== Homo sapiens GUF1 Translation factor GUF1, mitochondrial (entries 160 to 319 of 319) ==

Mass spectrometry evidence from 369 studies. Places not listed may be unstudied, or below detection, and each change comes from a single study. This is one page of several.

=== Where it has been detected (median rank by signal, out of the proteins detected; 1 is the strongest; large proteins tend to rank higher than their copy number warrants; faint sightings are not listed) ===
  microglia — rank 4200 of 7200 (1 study)
  MM.1S cells — rank 4300 of 7600 (2 studies, 3800 to 4800)
  fibroblasts — rank 4200 of 7300 (3 studies, 3000 to 4300)
  lymphoma cell lines — rank 4700 of 9100 (1 study)
  PEO1 cells — rank 3900 of 6300 (1 study)
  intestinal epithelial cell monolayers — rank 3700 of 5500 (1 study)
  OECM-1 cells — rank 4000 of 6700 (1 study)
  LGG275 astrocytoma cells — rank 3600 of 5300 (1 study)
  SW1463 cells — rank 4600 of 8600 (1 study)
  mesenchymal stem cells — rank 4100 of 6900 (2 studies, 3300 to 4900)
  Ewing sarcoma xenograft tumors (Homo sapiens with Mus musculus) — rank 3700 of 5600 (1 study)
  NALM-6 cells — rank 4500 of 8100 (1 study)
  A431 cells — rank 4500 of 8000 (2 studies, 4200 to 4700)
  testis — rank 3800 of 5700 (1 study)
  AML cells — rank 4000 of 6200 (2 studies, 3500 to 4400)
  iPSC-derived astrocytes — rank 4200 of 6800 (3 studies, 2500 to 4400)
  cerebral cortex — rank 3800 of 5600 (1 study)
  SK-N-BE(2) cells — rank 4100 of 6600 (2 studies, 3700 to 4500)
  A-498 cells — rank 4400 of 7400 (1 study)
  T-ALL cells — rank 4400 of 7500 (1 study)
  pericytes (Homo sapiens with Severe acute respiratory syndrome coronavirus 2) — rank 4100 of 6500 (1 study)
  HaCaT cells — rank 4500 of 7700 (2 studies, 3300 to 5600)
  SK-MEL-2 cells — rank 4100 of 6600 (1 study)
  hESC-derived organoids — rank 4300 of 7200 (1 study)
  NCI-H660 cells — rank 5000 of 9500 (1 study)
  HMC3 cells — rank 4600 of 8100 (2 studies, 4300 to 5000)
  prostate cancer organoids — rank 4300 of 7100 (1 study)
  SKOV3-IP1 cells — rank 4100 of 6300 (1 study)
  pericytes (Homo sapiens with Human immunodeficiency virus 1 with Severe acute respiratory syndrome coronavirus 2) — rank 4200 of 6500 (1 study)
  HEK293 Flp-In cells — rank 4800 of 8400 (1 study)
  neural stem cells — rank 4800 of 8400 (2 studies, 4500 to 5100)
  osteoblasts — rank 4400 of 7100 (1 study)
  TT cells — rank 4700 of 8100 (1 study)
  renal proximal tubular epithelial cells — rank 4600 of 7500 (1 study)
  RKO cells — rank 4400 of 7000 (5 studies, 1300 to 4900)
  bone marrow mesenchymal stem cells — rank 4500 of 7100 (1 study)
  embryoid bodies — rank 4500 of 7200 (1 study)
  DLD-1 cells — rank 4800 of 8100 (2 studies, 3600 to 6000)
  MRC-5 cells (Homo sapiens with Simian adenovirus Y25 with Severe acute respiratory syndrome coronavirus 2) — rank 4100 of 5900 (1 study)
  renal proximal tubular epithelial cells (Homo sapiens with BK polyomavirus) — rank 4600 of 7500 (1 study)
  HFFF2 cells — rank 4400 of 6700 (1 study)
  Merkel cell carcinoma xenograft tumor (Homo sapiens with Mus musculus) — rank 5500 of 11000 (1 study)
  liver sinusoidal endothelial cells — rank 4400 of 6800 (1 study)
  U1 cells (Homo sapiens with Human immunodeficiency virus 1) — rank 4300 of 6400 (1 study)
  Calu-3 cells — rank 4600 of 7400 (1 study)
  hTERT RPE-1 cells — rank 4500 of 7100 (1 study)
  A375 cells — rank 4800 of 8000 (4 studies, 3300 to 5000)
  Huh7 cells — rank 4700 of 7600 (7 studies, 2700 to 5300)
  iPSC-derived cardiomyocytes — rank 4300 of 6400 (4 studies, 3200 to 4600)
  Caco-2 cells (Homo sapiens with Severe acute respiratory syndrome coronavirus 2) — rank 4700 of 7400 (1 study)
  SW620 cells — rank 4700 of 7300 (2 studies, 4600 to 4700)
  Huh7 cells (Homo sapiens with MERS coronavirus) — rank 4500 of 6900 (1 study)
  H441 cells — rank 4800 of 7700 (2 studies, 4400 to 5200)
  intestinal organoid monolayers (Homo sapiens with microbial community) — rank 4300 of 6300 (1 study)
  A549 cells (Homo sapiens with Influenza A virus) — rank 5100 of 8800 (2 studies, 4900 to 5400)
  OPM-2 cells — rank 4900 of 8100 (1 study)
  iPSC-derived cardiac cells — rank 4500 of 6800 (1 study)
  KM12SM cells — rank 4500 of 6700 (1 study)
  PC-3 cells — rank 5100 of 8300 (2 studies, 4800 to 5300)
  Caco-2 cells — rank 4800 of 7400 (1 study)
  liver — rank 4700 of 7000 (3 studies, 3300 to 4900)
  NCI-H1568 cells — rank 4700 of 7200 (1 study)
  pancreatic tumor — rank 4900 of 7600 (1 study)
  HT-29 cells — rank 5100 of 8300 (4 studies, 2200 to 6200)
  mobilized peripheral blood CD34+ cells — rank 5100 of 8300 (1 study)
  Calu-3 cells (Homo sapiens with Severe acute respiratory syndrome coronavirus 2) — rank 4800 of 7400 (1 study)
  GAMG cells — rank 4600 of 6600 (1 study)
  breast tumor — rank 4600 of 6700 (1 study)
  OV231 cells — rank 4800 of 7200 (1 study)
  KBM-7 cells — rank 4900 of 7500 (1 study)
  skin organoid epidermis — rank 4800 of 7100 (1 study)
  SH-SY5Y cells — rank 5400 of 9000 (6 studies, 1100 to 6100)
  IMR-90 cells — rank 5100 of 8100 (1 study)
  lentoid bodies — rank 5400 of 8700 (1 study)
  1BR3-hTERT cells — rank 4900 of 7400 (1 study)
  trophectoderm-like cells — rank 5400 of 8600 (1 study)
  Jurkat cells — rank 5100 of 7700 (3 studies, 4300 to 5500)
  OVCAR-3 cells — rank 5400 of 8700 (2 studies, 4900 to 5800)
  SNU-C5 cells (Homo sapiens with Escherichia coli) — rank 5600 of 9100 (1 study)
  gastric cancer cell lines — rank 5100 of 7500 (1 study)
  glioblastoma cells — rank 5500 of 8700 (2 studies, 4500 to 6600)
  SNU-C5 cells — rank 5300 of 8000 (1 study)
  iPSC-derived dopaminergic neurons — rank 5700 of 8800 (1 study)
  NCI-H2030 cells — rank 5400 of 7900 (1 study)
  T24 cells — rank 5400 of 7700 (2 studies, 4000 to 6800)
  A549 cells — rank 5600 of 8000 (5 studies, 4400 to 6200)
  endothelial colony forming cells — rank 5700 of 8300 (1 study)
  COR-L24 cells — rank 5800 of 8500 (1 study)
  MDA-MB-468 cells — rank 6600 of 11000 (1 study)

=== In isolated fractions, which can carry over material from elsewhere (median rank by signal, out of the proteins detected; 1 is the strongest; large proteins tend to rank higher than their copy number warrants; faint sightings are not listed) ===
  brain, sarkosyl-insoluble fraction — rank 260 of 2500 (1 study)
  U2OS cells, mitochondria — rank 420 of 2100 (1 study)
  brain white matter, myelin — rank 760 of 4600 (1 study)
  HEK293 cells, mitochondria — rank 1000 of 4200 (3 studies, 210 to 1800)
  H1299 cells, nuclear inclusions — rank 910 of 3300 (1 study)
  SH-SY5Y cells, mitochondria — rank 880 of 3000 (1 study)
  angular gyrus, sarkosyl-insoluble fraction — rank 1700 of 7500 (1 study)

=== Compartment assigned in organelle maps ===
  mitochondrion — U2OS cells, NCI-H2009 cells, NCI-H727 cells, Flp-In 293 cells, MRC-5 cells, HFFF2 cells, fibroblasts, liver, HEK293 cells, SGBS adipocytes

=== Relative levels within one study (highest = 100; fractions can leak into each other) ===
  HCC1419 cells 100, HCC38 cells 54, BT-20 cells 52, SUM149PT cells 49, down to T47D cells 33
  HCC1599 cells 100, HCC2157 cells 94, MDA-MB-453 cells 74, MDA-MB-231 cells 66, down to MDA-MB-468 cells 56
  SK-MEL-1 cells 100, G-361 cells 55, SK-MEL-3 cells 37, A375 cells 33, down to RPMI-7951 cells 18
  Kasumi-10 cells 100, COG-LL-356h cells 91, ALL-PO cells 91, SEM cells 90, down to A3 cells 41
  SU.86.86 cells 100, KYSE-270 cells 64, TT cells 39, COR-L24 cells 25
  HepG2 cells 100, Hep3B cells 72, PLC/PRF/5 cells 47, PH5CH hepatocytes 42, down to SNU-387 cells 15
  SK-MEL-2 cells 100, K562 cells 74, LPS141 cells 72, NCI-H1975 cells 70, down to NCI-H2030 cells 25
  HPAC cells 100, MIA PaCa-2 cells 42, AsPC-1 cells 15, Panc 10.05 cells 12, down to PANC-1 cells 1
  HepG2 cells 100, Hep3B cells 72, PLC/PRF/5 cells 47, PH5CH cells 42, down to PH5CH-LTm cells 13
  fractions of MDA-MB-231 cells: motile vesicles 100, blebbisomes 53, large extracellular vesicles 29, small extracellular vesicles 9

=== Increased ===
  thalidomide-degrader-resistant vs parental [human A1847 ovarian cancer cells]: 1.5× (n=4)
  TGS1 knockdown vs control shRNA [human acute myeloid leukaemia cells]: 1.8× (n=3)
  EBV infection (7 days) vs uninfected [primary B cells isolated from human peripheral blood and cultured]: 1.3× (n=3)
  EBV infection (14 days) vs uninfected [primary B cells isolated from human peripheral blood and cultured]: 1.4× (n=3)
  adipogenic differentiation (14 days) vs undifferentiated [human bone marrow-derived mesenchymal stromal cells expanded in culture]: quantified only in Adipocytes (n=5)
  FBL knockdown vs scrambled control, 48 h [cultured human cells]: 1.3× (n=3)
  FBL knockdown vs scrambled control, 96 h [cultured human cells]: 1.5× (n=3)
  AOX expression in COX6B1 knockout vs COX6B1 knockout [human HEK293 cells]: 1.7× (n=3)
  narciclasine (24 h) vs DMSO [human HMC3 microglial cells]: 1.9× (n=3)
  Torin2 (24 h) vs DMSO [human HMC3 microglial cells]: 2.2× (n=3)
  iPSC 201B7 vs parental dermal fibroblasts [human induced pluripotent stem cells 201B7 vs human dermal fibroblasts HDF1388 in culture]: 2.1× (n=3)
  day 7 of neuronal differentiation vs undifferentiated iPSCs [human KOLF2.1J iPSCs differentiated into neurons in culture]: 1.8× (n=5)
  day 10 of neuronal differentiation vs undifferentiated iPSCs [human KOLF2.1J iPSCs differentiated into neurons in culture]: 1.7× (n=5)
  day 5 vs day 0 of doxycycline-induced NGN3 differentiation [human NGN3-inducible iPSC-derived neurons (NGN3m line) differentiated in culture]: 1.7× (n=3)
  day 17 of differentiation vs day 0 iPSCs [human Ff-I01 iPSCs differentiated into hepatocyte-like cells in 2D culture]: 1.6× (n=2)
  imatinib-resistant ImR vs parental K562, both drug-free [human K562 chronic myeloid leukemia cells and their imatinib-resistant derivative ImR]: 1.4× (n=4)
  FGF4 (24 h) vs control [human MCF-7 breast cancer cells]: quantified only in FGF4 24 h (n=3)
  ZNF217 knockout vs wild type [human RC-K8 lymphoma cell clones]: 1.4× (n=4)
  day 8 vs day 0 of neuronal induction, 2D culture [human ReNcell neural stem cells differentiated into neurons]: 1.5× (n=2)
  day 18 vs day 0 of neuronal induction, 2D culture [human ReNcell neural stem cells differentiated into neurons]: 1.6× (n=2)
  differentiation for 10 days vs undifferentiated, wild type [human SH-SY5Y neuroblastoma cells]: 2.6× (n=3)
  H2O2 (60 min) vs untreated [chromatin fraction of human U2OS cells]: 2.4× (n=4)
  TBXT-inhibiting DARPin D4 vs control DARPin E3_5, both with non-targeting sgRNA [human UM-Chor1 chordoma cells expressing Cas9]: 2× (n=3)

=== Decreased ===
  22Rv1 prostate cancer cells vs benign RWPE-1 cells, both in MEM [human 22Rv1 prostate cancer cells vs human RWPE-1 benign prostate epithelial cells]: 1.5× (n=3)
  3D culture vs 2D culture [human C3A hepatocellular carcinoma cells]: 2.2× (n=3)
  STBD1 siRNA knockdown vs control siRNA [human clear cell renal cell carcinoma (ccRCC) cell line cells]: 1.6× (n=3)
  cortical organoids (IDMA medium) vs undifferentiated iPSCs [10-week cortical organoids differentiated from human induced pluripotent stem cells vs human induced pluripotent stem cells (UCLiOO017-A-1 line)]: 1.7× (n=3)
  GC7 vs untreated [human DU145 prostate cancer cells]: 2× (n=3)
  indisulam (24 h) vs DMSO [human HCT116 cells]: 2× (n=6)
  COX6B1 knockout vs wild type [human HEK293 cells]: 2.4× (n=3)
  ATP5F1B knockout vs wild type [human HEK293 cells]: 2.2× (n=3)
  chronic heat stress 39 °C for 4 days vs 37 °C, Hsp90α knockout [human HEK293T cells]: 1.5× (n=3)
  day 1 vs day 0 of neuronal differentiation [H9 human embryonic stem cells differentiating into induced neurons by NGN2 induction]: 1.5× (n=2)
  day 2 vs day 0 of neuronal differentiation [H9 human embryonic stem cells differentiating into induced neurons by NGN2 induction]: 1.4× (n=2)
  day 8 vs day 0 of neuronal differentiation [H9 human embryonic stem cells differentiating into induced neurons by NGN2 induction]: 2.8× (n=2)
  day 10 vs day 0 of neuronal differentiation [H9 human embryonic stem cells differentiating into induced neurons by NGN2 induction]: 2.5× (n=2)
  day 12 vs day 0 of neuronal differentiation [H9 human embryonic stem cells differentiating into induced neurons by NGN2 induction]: 2.2× (n=2)
  chronic BRAF-inhibitor resistant vs parental, both DMSO-treated [human K029A melanoma cells]: 1.3× (n=3)
  JNJ-64619178 plus indisulam (96 h) vs DMSO [human PSN1 pancreatic cancer cells]: 2× (n=8)
  STAU1 knockdown vs control [human RD embryonal rhabdomyosarcoma cells]: 1.5× (n=3)
  10 µM TBBPA vs DMSO (8 days) [in vitro differentiated human SGBS adipocytes]: 1.7× (n=4)
  reconditioning with whole blood vs decellularized [tissue-engineered human veins]: 1.7× (n=15)

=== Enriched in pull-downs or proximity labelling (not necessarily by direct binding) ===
  UV crosslinked vs non-crosslinked [poly(A) RNA-bound proteins from mitochondria isolated from 4-thiouridine-labelled human HEK293e cells]: quantified only in crosslinked (n=3)
  GTPBP8-BirA* vs mitochondrial targeting sequence-BirA* control [streptavidin pull-downs of biotinylated proteins from mitochondria of human HEK293 Flp-In T-REx cells expressing BirA* fusions]: 3.1× (n=3)
  MTS-APEX2 labelling pull-down vs negative control [streptavidin pull-downs of biotin-labelled proteins from human HEK293 cells expressing mitochondrial matrix-targeted APEX2]: quantified only in MTS-APEX2 (n=3)
  anti-SSBP1 antibody vs control IgG [antibody-guided proximity-labeling pull-downs from human HEK293T cells]: 5.1× (n=3)
  TwinStrep-AMPK alpha1 pull-down vs vector control pull-down [Strep affinity pull-downs from human HEK293T cells]: 5.6× (n=3)
  GFP-PRICKLE1 pull-down vs GFP alone [anti-GFP pull-downs from human MDA-MB-231 breast cancer cells stably expressing GFP or GFP-PRICKLE1]: quantified only in GFP-PRICKLE1 (n=2)

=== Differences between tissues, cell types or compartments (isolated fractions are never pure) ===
  nucleus vs cytosol, resting cells [Homo sapiens CD4+ T cells]: 4× higher (n=3)
  foreskin fibroblasts vs H9 embryonic stem cells [Homo sapiens]: 1.3× lower (n=3)
  HepG2 cells vs PH5CH hepatocytes [Homo sapiens]: 2.4× higher (n=3)
  MoVes vs small EVs [extracellular vesicles from human MDA-MB-231 breast cancer cells]: 12× higher (n=3)
  nucleus vs cytosol [human neural stem cells]: 1.5× higher (n=4)